**XP_005662019.1 (14-3-3 protein gamma) in Sus scrofa**

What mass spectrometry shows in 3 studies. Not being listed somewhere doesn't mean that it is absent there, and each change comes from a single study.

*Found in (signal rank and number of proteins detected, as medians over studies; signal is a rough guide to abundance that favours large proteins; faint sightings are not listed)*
- biceps femoris muscle: no. 120 of 910 (1 study)
- skeletal muscle: no. 160 of 1800 (2 studies)
- triceps brachii muscle: no. 120 of 950 (1 study)
- muscle satellite cells: no. 210 of 2700 (1 study)
- skeletal muscle (thigh): no. 210 of 1700 (1 study)
- skeletal muscle (upper arm): no. 210 of 1600 (1 study)
- heart: no. 230 of 1300 (2 studies, 220 to 250)